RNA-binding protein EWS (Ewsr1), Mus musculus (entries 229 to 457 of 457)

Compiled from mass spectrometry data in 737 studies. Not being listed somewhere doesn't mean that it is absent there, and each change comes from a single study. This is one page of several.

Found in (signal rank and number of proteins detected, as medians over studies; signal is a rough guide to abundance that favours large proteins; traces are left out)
  alveolar type 2 cells; #1400 of 3700 (1 study)
  cerebral cortex; #1600 of 4800 (14 studies, middle half 1200 to 2000)
  colon (Mus musculus with Citrobacter rodentium); #1500 of 4700 (1 study)
  ear dermis; #1000 of 2000 (1 study)
  hematopoietic progenitor cells; #1800 of 6600 (1 study)
  preosteoclasts; #1700 of 5600 (1 study)
  MIN6 cells; #1700 of 5600 (2 studies, 1600 to 1800)
  hippocampus; #1500 of 4400 (32 studies, middle half 1200 to 1900)
  oocytes; #1400 of 3700 (3 studies, 390 to 2500)
  heart; #1500 of 4400 (24 studies, middle half 1100 to 2000)
  prostate; #1300 of 3100 (2 studies, 1200 to 1400)
  pulmonary artery smooth muscle cells; #1100 of 2200 (1 study)
  forebrain; #2100 of 7600 (1 study)
  cecal submucosal edema; #1100 of 2100 (1 study)
  epididymal white adipose tissue; #1800 of 5500 (4 studies, 1400 to 3500)
  left ventricle; #1700 of 4900 (3 studies, 1200 to 2500)
  pancreatic cancer organoids; #1700 of 5100 (1 study)
  colonic mucus; #940 of 1500 (1 study)
  suprachiasmatic nucleus; #940 of 1500 (1 study)
  brain; #1800 of 5200 (38 studies, middle half 1100 to 2600)
  reprogrammed hepatocytes; #1500 of 3800 (1 study)
  cardiac endothelial cells; #1100 of 2100 (1 study)
  immortalized macrophages; #1800 of 4900 (1 study)
  kidney tubules; #1900 of 6100 (2 studies, 1900 to 2000)
  cerebrospinal fluid; #1300 of 2800 (1 study)
  back skin dermis; #1100 of 1900 (1 study)
  activated CD4+ T cells; #1800 of 4800 (1 study)
  adipose tissue; #2100 of 6500 (1 study)
  liver sinusoidal endothelial cells; #2100 of 6500 (1 study)
  subcutaneous adipose tissue; #2000 of 6200 (2 studies, 1300 to 2700)
  Y1 cells; #1500 of 3400 (1 study)
  diaphragm; #2000 of 6100 (1 study)
  motor cortex; #1200 of 2100 (1 study)
  spinal cord; #1500 of 3400 (4 studies, 890 to 2600)
  pericytes; #1900 of 5000 (1 study)
  cultured hippocampal neurons; #1800 of 4400 (1 study)
  NSC-34 cells; #2100 of 6300 (1 study)
  corpus callosum; #1900 of 5100 (2 studies, 930 to 2900)
  alveolar macrophages; #1700 of 4000 (1 study)
  skeletal muscle; #1600 of 3700 (9 studies, middle half 950 to 1800)
  mesangial cells; #1600 of 3500 (1 study)
  brown adipose tissue; #1800 of 4600 (7 studies, 1400 to 3000)
  lymph node fibroblastic reticular cells; #1400 of 2800 (1 study)
  submandibular gland; #1700 of 3900 (1 study)
  prefrontal cortex; #2100 of 5600 (4 studies, 1000 to 2500)
  striatum; #2000 of 5400 (8 studies, middle half 1200 to 2300)
  intestinal crypts; #1700 of 3800 (2 studies, 1600 to 1800)
  muscle; #1700 of 3500 (1 study)
  hypothalamus; #2200 of 6000 (7 studies, 660 to 3400)
  LLC cells; #2100 of 5500 (1 study)
  gastric epithelial cells; #1900 of 4400 (1 study)
  TtT/GF cells; #1300 of 2000 (1 study)
  tibialis anterior muscle; #1600 of 3000 (1 study)
  cardiomyocytes; #2300 of 5800 (2 studies, 2100 to 2400)
  circle of Willis; #1900 of 4000 (1 study)
  cortico-hippocampal neurons; #1900 of 3800 (1 study)
  B16-F10 cells; #2600 of 7400 (1 study)
  soleus muscle; #2100 of 4800 (5 studies, 920 to 2400)
  synovial fluid cells; #1700 of 3100 (1 study)
  tendon; #1700 of 3000 (2 studies, 1400 to 2000)
  morula; #2100 of 4300 (2 studies, 1500 to 2800)
  right ventricle; #2300 of 5000 (2 studies, 1800 to 2900)
  ML-1 cells; #2800 of 7000 (1 study)
  N9 microglia; #2700 of 6300 (1 study)
  gastrocnemius muscle; #2200 of 4100 (3 studies, 1700 to 3000)
  nucleus accumbens; #2200 of 3600 (2 studies, 960 to 3300)
  cortical astrocytes; #3000 of 6500 (1 study)
  full-grown oocytes; #2300 of 3800 (2 studies, 2000 to 2500)
  peripheral nerve; #2000 of 2900 (1 study)
  midbrain; #2700 of 5100 (1 study)
  B16 cells; #2900 of 5600 (1 study)
  ventral tegmental area; #2200 of 3200 (1 study)
  MH22a cells; #3100 of 6300 (1 study)
  left atrium; #2900 of 5300 (2 studies, 2800 to 2900)
  right atrium; #2900 of 5500 (2 studies, 2700 to 3200)
  late 2-cell embryo; #3000 of 5200 (2 studies, 2600 to 3400)
  MII oocytes; #3100 of 5200 (2 studies, 3000 to 3200)
  thalamus; #4100 of 8800 (1 study)
  late 1-cell embryo; #3200 of 5200 (2 studies, 2900 to 3600)
  sperm; #2900 of 4200 (1 study)

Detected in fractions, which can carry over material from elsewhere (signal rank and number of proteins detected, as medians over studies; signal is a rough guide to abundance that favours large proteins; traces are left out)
  pachytene/diplotene/diakinesis spermatocytes, chromatin; #39 of 2000 (1 study)
  bone marrow-derived macrophages, phagosomes; #130 of 2100 (1 study)
  early differentiated embryonic stem cells, chromatin; #210 of 4200 (1 study)
  bone marrow, cytoplasm; #350 of 7300 (1 study)
  retina outer nuclear layer, outer nuclear layer; #230 of 3200 (1 study)
  frontal cortex, synaptosomes; #240 of 3000 (1 study)
  pluripotent stem cells, chromatin; #330 of 5600 (1 study)
  Matrigel, extracellular matrix; #97 of 460 (1 study)
  cancer-associated fibroblasts, culture medium; #270 of 3400 (1 study)
  iKras PDAC cells, RNA-bound proteins (OOPS interface); #220 of 2200 (1 study)
  gonadal white adipocytes, culture medium; #420 of 6900 (1 study)
  MC38 cells, culture medium; #230 of 1800 (1 study)
  leptotene/zygotene spermatocytes, chromatin; #250 of 1700 (1 study)
  epiblast stem cells, chromatin; #410 of 4000 (1 study)
  retina, membranes; #420 of 4200 (1 study)
  mesothelial cells, membranes; #510 of 6000 (1 study)
  B16-F10 cells, protein aggregates; #250 of 1400 (1 study)
  embryonic stem cells, acid-extracted histones; #240 of 1200 (1 study)
  embryonic stem cells, nuclear extract; #400 of 3200 (2 studies, 390 to 410)
  bone marrow, membranes; #700 of 8500 (1 study)
  brain endothelial cells, extracellular vesicles; #540 of 4900 (1 study)
  embryonic stem cells, chromatin; #440 of 3200 (5 studies, 43 to 480)
  induced regulatory T cells, cell surface; #410 of 2400 (1 study)
  dental epithelium, nucleus; #400 of 2000 (1 study)
  J774 macrophages, light membranes; #510 of 3100 (1 study)
  bone marrow neutrophils, neutrophil extracellular traps; #640 of 4600 (1 study)
  stem cells, chromatin; #640 of 4300 (1 study)
  brain, pericentric heterochromatin; #530 of 2800 (1 study)
  kidney, nuclear extract; #850 of 7200 (1 study)
  embryonic fibroblasts, chromatin gradient fraction 4; #450 of 1900 (1 study)
  small intestinal epithelial cells, cytosol; #750 of 4900 (1 study)
  small intestinal epithelial cells, membranes; #850 of 6400 (1 study)
  liver, extracellular matrix; #570 of 2800 (1 study)
  C2C12 cells, cytoplasm; #900 of 6900 (1 study)
  Engelbreth-Holm-Swarm sarcoma, extracellular matrix; #440 of 1600 (1 study)
  embryonic fibroblasts, chromatin gradient fraction 2; #480 of 1900 (1 study)
  embryonic stem cells, nucleus; #720 of 4200 (3 studies, 530 to 1100)
  brain, nucleus; #620 of 3100 (1 study)
  bone marrow neutrophils, neutrophil extracellular traps (Mus musculus with SFTS virus); #740 of 4200 (1 study)
  liver, nucleus; #620 of 2800 (1 study)
  mesothelial cells, cytosol; #810 of 4200 (1 study)
  embryonic stem cells, cytosol; #730 of 3300 (1 study)
  liver, nuclear extract; #1100 of 6500 (1 study)
  RAW264.7 cells, phagosomes; #690 of 2800 (1 study)
  liver, pericentric heterochromatin; #610 of 2100 (1 study)
  iKras PDAC cells, OOPS organic phase; #710 of 2600 (1 study)
  bone marrow-derived dendritic cells, phagosomes; #670 of 2300 (1 study)
  cortical cultures, culture medium (Mus musculus with Human alphaherpesvirus 1); #760 of 2600 (1 study)
  lung, nuclear extract; #1300 of 7400 (1 study)
  cerebral cortex, cytosol; #1400 of 8200 (1 study)
  heart, decellularized extracellular matrix; #780 of 2600 (1 study)
  hepatic stellate cells, cytosol; #860 of 3100 (1 study)
  E0771 LM2 cells, plasma membrane; #920 of 3300 (1 study)
  cortical neuron soma, soma; #1200 of 5800 (1 study)
  C2C12 cells, nucleus; #1300 of 5800 (1 study)
  brain microvessels, microvascular fragments; #1600 of 9100 (1 study)
  inferior colliculus, synaptosome-enriched P2 fraction; #1200 of 4700 (1 study)
  liver, cytoplasm; #1500 of 6600 (1 study)
  hippocampus, cytosol; #1800 of 7800 (1 study)
  hippocampus, synaptosomes; #1500 of 5600 (2 studies, 680 to 2400)

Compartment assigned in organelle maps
  nucleus, non-chromatin; E14TG2a cells
  nucleus; liver

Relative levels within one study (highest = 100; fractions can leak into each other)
  glomerular endothelial cells 100, mesangial cells 53, podocytes 37
  thymus 100, spleen 69, lung 9
  blastocyst 100, 8-cell embryo 34, morula 34, MII oocytes 29, down to late 1-cell embryo 24
  microglia 100, cultured microglia 26, BV-2 cells 11
  kidney 100, large intestine 84, small intestine 76, bone marrow 69, down to skeletal muscle 28
  dorsal root ganglion 100, paw skin 97, sciatic nerve 48, dorsal spinal cord 43
  olfactory bulb 100, cerebellum 93, hippocampus 71, frontal cortex 60, down to striatum 47
  fractions of 4T1 cells: large extracellular vesicles 100, 2800 g pellet 74, small extracellular vesicles 32, blebbisomes 22, down to motile vesicles 4

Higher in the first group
  trametinib plus nintedanib (3 days) vs untreated — secreted proteins in concentrated culture supernatant of mouse 9091 pancreatic cancer cells — 4.2× (n=3)
  trametinib plus nintedanib (7 days) vs untreated — secreted proteins in concentrated culture supernatant of mouse 9091 pancreatic cancer cells — 4.9× (n=3)
  blastocyst vs full-grown oocyte — blastocysts from C57BL/6J female x PWK/PhJ male mice, cultured in vitro from 8-cell embryos vs full-grown oocytes of C57BL/6J female mice — 5.4× (n=2)
  Acly shRNA knockdown vs control — mouse C3H10T1/2 cells — 1.9× (n=3)
  neonatal vs normal-hearing adult — cochleae of male BALB/c mice vs cochleae of adult male BALB/c mice — 3.7× (n=3)
  DSS colitis day 10 vs healthy — decellularized extracellular matrix of colon from mice — 2.3× (n=5)
  ZNG1 mutant vs wild type, both with Beng50 — cultured mouse cells with mutant ZNG1 vs cultured mouse cells with wild-type ZNG1 — 1.7× (n=4)
  48 h vs 0 h — mouse embryonic stem cell-derived gastruloids — 1.7× (n=3)
  72 h vs 0 h — mouse embryonic stem cell-derived gastruloids — 1.8× (n=3)
  96 h vs 0 h — mouse embryonic stem cell-derived gastruloids — 2.3× (n=3)
  120 h vs 0 h — mouse embryonic stem cell-derived gastruloids — 2.5× (n=3)
  heterozygous Chchd10 mutant knock-in vs wild type — heart tissue of mice — 1.3× (n=4)
  LPS (6 h) vs untreated — immortalized mouse macrophages (wild type) — 1.5× (n=3)
  wild-type Citrobacter rodentium infection vs uninfected — intestinal epithelial cells isolated from the colon of mice — 1.7× (n=2)
  Apc/Smad4 intestinal cancer cachexia vs wild-type littermates, females — liver of C57BL/6N-background mice — 1.3× (n=2)
  IgE and IL-4 vs untreated — cultured primary mouse mast cells — 1.8× (n=4)
  4F mini-oocytes (day 21) vs in vivo fully grown oocytes — oocyte-like cells (mini-oocytes) induced in culture from mouse embryonic stem cells vs fully grown oocytes collected from ovaries of mice — 7.5× (n=3)
  8F mini-oocytes (day 21) vs in vivo fully grown oocytes — oocyte-like cells (mini-oocytes) induced in culture from mouse embryonic stem cells vs fully grown oocytes collected from ovaries of mice — 5.7× (n=3)
  Pkp2 conditional knockout vs control — right ventricle of mice — 1.5× (n=5)
  spared nerve injury vs sham surgery, 14 days after — sciatic nerve of 4-week-old male mice — 1.5× (n=6)
  homozygous R349P desmin knock-in vs wild type, type I fibers — laser-microdissected type I fibers of soleus and tibialis anterior muscle from mice — quantified only in HOM type I (n=3)
  old vs young — back skin of mice — 1.4× (n=4)
  smooth muscle-specific LRP1 knockout vs wild type — superior mesenteric artery of 14-week-old mice — 2.3× (n=4)

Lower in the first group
  low-quality vs standard-quality feeder layer, medium at 16 h — conditioned medium of lethally irradiated mouse 3T3-J2 fibroblast feeder cells — 2.5× (n=3)
  LPS + IL-4 stimulation vs naive — primary B cells from mouse lymph nodes, activated in culture — 1.6× (n=3)
  CD3/CD28 stimulation for 48 h vs not stimulated, Foxk1 knockout — CD8+ T cells from wild-type mice — 1.6× (n=4)
  wild-type C. rodentium-attached cells (6 dpi) vs uninfected — EpCAM+ colonic epithelial cells sorted from distal colon of C57BL/6 mice — 1.7× (n=3)
  CRM12 C. rodentium-attached cells (6 dpi) vs uninfected — EpCAM+ colonic epithelial cells sorted from distal colon of C57BL/6 mice — 2.1× (n=3)
  C. rodentium-attached vs non-attached cells, CRM12 infection at 6 dpi — EpCAM+ colonic epithelial cells sorted from distal colon of C57BL/6 mice — 1.5× (n=3)
  Elp3 knockout vs control, both with 50 nM rapamycin — mouse EPP2 pancreatic cancer cells with doxycycline-induced Cas9 — 1.7× (n=5)
  50 nM rapamycin (40 h) vs DMSO in Elp3 knockout cells — mouse EPP2 pancreatic cancer cells with doxycycline-induced Cas9 — 1.7× (n=5)
  4 weeks vs 1 week of age — kidney of C57BL/6J mice — 1.6× (n=10)
  ischemia-reperfusion injury vs sham, both on control diet — kidney of male mice — 1.5× (n=3)
  postnatal day 1 vs embryonic day 15.5, wild type — whole lenses of postnatal day 1 C57BL/6J mice vs whole lenses of embryonic day 15.5 C57BL/6J mice — 1.3× (n=3)
  postnatal day 30 vs postnatal day 1, wild type — whole lenses of postnatal day 30 C57BL/6J mice vs whole lenses of postnatal day 1 C57BL/6J mice — 1.7× (n=3)
  postnatal day 5 vs day 2 — oocytes isolated from mouse ovaries — 1.5× (n=6)
  postnatal day 15 vs day 10 — oocytes isolated from mouse ovaries — 2.9× (n=6)
  postnatal day 21 vs day 15 — oocytes isolated from mouse ovaries — 3× (n=6)
  beta-cell Atg7 knockout vs littermate control — islets of Langerhans from young adult mice — 1.4× (n=3)
  24 h 2D culture of primary hepatocytes vs whole liver — primary hepatocytes isolated from liver of adult male C57BL/6NTac mice and 2D-cultured vs liver of adult male C57BL/6NTac mice — 2.5× (n=8)

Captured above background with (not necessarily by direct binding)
  anti-RBM5 rabbit antibody pull-down vs no-antibody control, wild type — brain tissue of wild-type and R6/2 Huntington's disease model mice, co-immunoprecipitation — 2.4× (n=4)
  UV cross-linked vs non-cross-linked, wild type — RNA-bound peptides from brain cells of 12-week-old wild-type and R6/2 Huntington's disease model mice — quantified only in WT UV (n=5)
  UV cross-linked vs non-cross-linked, R6/2 model — RNA-bound peptides from brain cells of 12-week-old wild-type and R6/2 Huntington's disease model mice — quantified only in HD UV (n=5)
  NET RNA probe pull-down vs FLUC RNA probe pull-down — lysates of differentiated mouse CAD cells — 2.4× (n=4)
  ID4 pull-down vs IgG control — anti-ID4 pull-downs from mouse Comma-Dβ mammary epithelial cells vs anti-IgG pull-downs from mouse Comma-Dβ mammary epithelial cells — 2.2× (n=6)
  FOXL2 antibody pull-down vs no-antibody control, E14.5 — chromatin from ovaries of E14.5 C57BL/6 mouse embryos — 2.8× (n=2)
  Klf2 pull-down vs control pull-down — nuclear extracts of mouse embryonic stem cells incubated with beads — 4.2× (n=2, technical repeats)
  Mta2-GFP pull-down vs untagged control pull-down — anti-GFP pull-downs from nuclear extracts of mouse E14 embryonic stem cells — 2.9× (n=3, technical repeats)
  anti-RNAPII pull-down vs IgG control, DMSO-treated cells — immunoprecipitates from mouse DPY30-mAID embryonic stem cells — 7.6× (n=3)
  anti-RNAPII pull-down vs IgG control, auxin-treated cells (8 h) — immunoprecipitates from mouse DPY30-mAID embryonic stem cells — 7.5× (n=3)
  EU-labelled vs no-EU control, 0 h of NANOG degradation — EU-RNA click-chemistry pull-downs from mouse embryonic stem cells — 13× (n=3)
  EU-labelled vs no-EU control, 2 h of NANOG degradation — EU-RNA click-chemistry pull-downs from mouse embryonic stem cells — 3.1× (n=3)
  EU-labelled vs no-EU control, 6 h of NANOG degradation — EU-RNA click-chemistry pull-downs from mouse embryonic stem cells — 4.4× (n=3)
  BMAL1 pull-down vs IgG control, ZT4 — chromatin immunoprecipitates from formaldehyde-crosslinked lung of C57BL/6N mice — 2.3× (n=3)
  CLOCK pull-down vs IgG control, ZT4 — chromatin immunoprecipitates from formaldehyde-crosslinked lung of C57BL/6N mice — 3.5× (n=3)
  BMAL1 pull-down vs IgG control, ZT7 — chromatin immunoprecipitates from formaldehyde-crosslinked lung of C57BL/6N mice — 2.4× (n=3)
  CLOCK pull-down vs IgG control, ZT7 — chromatin immunoprecipitates from formaldehyde-crosslinked lung of C57BL/6N mice — 2.2× (n=3)
  NET RNA probe pull-down vs FLUC RNA probe pull-down — lysates of differentiated mouse Neuro-2a cells — 2.4× (n=4)
  wild-type SFPQ pull-down vs empty vector — co-immunoprecipitations from mouse N2A cells expressing HA-tagged human SFPQ variants or empty vector — 3.5× (n=4)
  altSFPQ pull-down vs empty vector — co-immunoprecipitations from mouse N2A cells expressing HA-tagged human SFPQ variants or empty vector — 3.4× (n=4)
  NLS-truncated SFPQ pull-down vs empty vector — co-immunoprecipitations from mouse N2A cells expressing HA-tagged human SFPQ variants or empty vector — 3.7× (n=4)
  wild-type SFPQ pull-down vs empty vector, both under oxidative stress — co-immunoprecipitations from mouse N2A cells expressing HA-tagged human SFPQ variants or empty vector — 3× (n=4); this study has 2 more such comparisons
  Advillin-Cre TurboID vs Cre-negative control, both given biotin water — streptavidin pull-downs from plantar paw skin of adult mice fed biotin water — 2.7× (n=9)
  poly(A:U) vs poly(U) — nucleic acid affinity pull-downs from lysates of mouse RAW 264.7 macrophages — 3.1× (n=4)
  double-stranded ISD vs single-stranded ISD DNA — nucleic acid affinity pull-downs from lysates of mouse RAW 264.7 macrophages — 2000× (n=4)
  RNA:ISD hybrid vs single-stranded ISD DNA — nucleic acid affinity pull-downs from lysates of mouse RAW 264.7 macrophages — 1600× (n=4)
  APEX2 labeling vs APEX2-negative control — streptavidin pull-downs from ventral midbrain of adult mice with APEX2 expressed in dopaminergic neurons — quantified only in VM APEX2 (n=4)

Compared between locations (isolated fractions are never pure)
  MoVes vs small EVs — extracellular vesicles from mouse 4T1 breast cancer cells — 6.7× lower (n=3)
  MoVes vs large EVs — extracellular vesicles from mouse 4T1 breast cancer cells — 27× lower (n=3)
  brain capillary fraction vs whole brain lysate — Mus musculus — 4.1× higher (n=4)
  cerebellum vs frontal cortex — Mus musculus — 1.5× higher (n=8)
  dentate gyrus granule cells vs CA pyramidal cells — Mus musculus — 1.8× higher (n=2)
  dorsal spinal cord vs dorsal root ganglia — Mus musculus — 2.2× lower (n=6)
  Lgr5-high cells vs Lgr5-low cells — Mus musculus — 1.6× higher (n=12)
  mesangial cells vs endothelial cells — Mus musculus — 1.8× lower (n=5)
  podocytes vs endothelial cells — Mus musculus — 2.7× lower (n=5)
  outer nuclear layer vs photoreceptor segments, in control mice — Mus musculus — 9.4× higher (n=6)
  exosomes vs parental cell lysate — Mus musculus T-cell blasts — 3.8× lower (n=3)
  tendon vs central muscle — soleus muscle of mice, dissected into parts — 3.9× lower (n=4)